**Equus caballus PLOD1, Procollagen-lysine,2-oxoglutarate 5-dioxygenase 1**

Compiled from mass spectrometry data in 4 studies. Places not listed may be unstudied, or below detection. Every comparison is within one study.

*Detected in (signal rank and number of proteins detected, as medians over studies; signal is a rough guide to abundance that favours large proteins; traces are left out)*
myofibroblasts [#530 of 3200 (1 study)]
articular cartilage [#760 of 3000 (1 study)]
left atrium [#3000 of 4500 (1 study)]
right ventricle [#3100 of 4600 (1 study)]
superficial digital flexor tendon [#3200 of 4600 (1 study)]

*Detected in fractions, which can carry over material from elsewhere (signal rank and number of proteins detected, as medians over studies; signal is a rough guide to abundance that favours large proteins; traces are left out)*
myofibroblasts, culture medium [#100 of 610 (1 study)]
co-culture, culture medium [#100 of 600 (1 study)]